== Flavobacterium johnsoniae Small ribosomal subunit protein uS15 (rpsO) [A5FJZ2] ==

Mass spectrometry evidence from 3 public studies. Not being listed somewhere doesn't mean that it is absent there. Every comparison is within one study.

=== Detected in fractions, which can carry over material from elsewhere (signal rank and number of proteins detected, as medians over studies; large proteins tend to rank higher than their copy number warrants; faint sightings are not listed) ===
  cultured cells, 70S ribosomes — no. 16 of 81 (1 study)
  cultured cells, membranes — no. 77 of 1600 (1 study)
  cultured cells, outer membrane — no. 310 of 1800 (1 study)